**TRBV12-3 T cell receptor beta variable 12-3 in Homo sapiens**

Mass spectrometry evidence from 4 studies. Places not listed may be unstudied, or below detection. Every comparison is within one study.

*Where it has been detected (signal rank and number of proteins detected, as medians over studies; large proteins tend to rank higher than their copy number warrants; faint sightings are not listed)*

• Jurkat cells  no. 3500 of 8800 (2 studies, 1400 to 5600)

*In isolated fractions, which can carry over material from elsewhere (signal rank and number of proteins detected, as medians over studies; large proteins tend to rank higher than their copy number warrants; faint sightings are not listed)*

• Jurkat cells, extracellular vesicles  no. 460 of 3600 (1 study)

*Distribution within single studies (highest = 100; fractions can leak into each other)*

• Jurkat cells 100, SK-N-AS cells 30, CAL-33 cells 12

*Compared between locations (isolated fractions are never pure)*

• membrane/organelle fraction vs cytosol, resting cells [Homo sapiens CD4+ T cells]: 3.1-fold higher (n=3)